## DOCK7, Dedicator of cytokinesis 7 in Bos taurus

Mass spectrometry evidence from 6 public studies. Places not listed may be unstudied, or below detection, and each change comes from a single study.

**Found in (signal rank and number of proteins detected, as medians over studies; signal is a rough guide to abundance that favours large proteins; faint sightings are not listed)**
  MDBK cells | #980 of 3100 (1 study)
  MDBK cells (Bos taurus with Caprine alphaherpesvirus 1) | #1000 of 3100 (1 study)
  granulosa cells | #1200 of 4100 (1 study)
  arcuate nucleus | #1400 of 4300 (1 study)
  kidney | #2500 of 5200 (1 study)
  anterior pituitary | #2300 of 3800 (1 study)
  myoblasts | #2600 of 4800 (1 study)